## Clostridioides difficile CD630_05660 (Putative tRNA (cytidine(34)-2'-O)-methyltransferase)

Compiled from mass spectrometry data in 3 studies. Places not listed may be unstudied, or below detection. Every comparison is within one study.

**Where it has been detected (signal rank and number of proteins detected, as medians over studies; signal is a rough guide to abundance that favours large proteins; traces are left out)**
cultured cells (Clostridioides difficile with Agathobacter rectalis); no. 350 of 1700 (1 study)
cultured cells; no. 660 of 1600 (3 studies, 540 to 820)

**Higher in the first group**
co-culture with Agathobacter rectalis vs mono-culture — Clostridioides difficile 630 grown anaerobically in mGAM medium — 1.7-fold (n=4)